HYOU1 (Hypoxia up-regulated protein 1) in Gallus gallus

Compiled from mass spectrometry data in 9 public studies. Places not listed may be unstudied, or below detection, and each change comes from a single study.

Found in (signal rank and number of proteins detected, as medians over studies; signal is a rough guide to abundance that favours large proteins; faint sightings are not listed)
  bursa of Fabricius (Gallus gallus with Reticuloendotheliosis virus) [no. 54 of 5600 (1 study)]
  DT40 cells [no. 150 of 5100 (2 studies, 62 to 240)]
  liver [no. 400 of 3300 (2 studies, 360 to 430)]
  chondrogenic micromass culture [no. 560 of 5900 (1 study)]
  midbrain [no. 700 of 5800 (1 study)]
  skeletal muscle [no. 440 of 1000 (1 study)]

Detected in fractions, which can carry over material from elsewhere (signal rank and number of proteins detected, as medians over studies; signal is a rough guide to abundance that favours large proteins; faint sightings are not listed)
  pectoralis major muscle, sarcoplasmic reticulum [no. 300 of 1700 (1 study)]

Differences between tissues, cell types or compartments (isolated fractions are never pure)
  Gallus gallus embryo cells; migrasomes (collagen) vs cell body: 2.7-fold higher (n=3)
  Gallus gallus embryo cells; migrasomes (trypsin) vs cell body: 2.7-fold higher (n=2)